**IVD (Butyryl-CoA dehydrogenase) in Canis lupus [E2RRP1]**

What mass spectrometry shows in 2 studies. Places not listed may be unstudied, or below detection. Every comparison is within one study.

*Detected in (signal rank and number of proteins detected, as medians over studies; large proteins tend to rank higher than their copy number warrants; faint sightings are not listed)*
MDCK cells (Canis lupus familiaris with Influenza A virus) — rank 540 of 1300 (1 study)
SI-6 cells (Canis lupus familiaris with Influenza A virus) — rank 580 of 1300 (1 study)
endothelial colony-forming cells — rank 1600 of 7200 (1 study)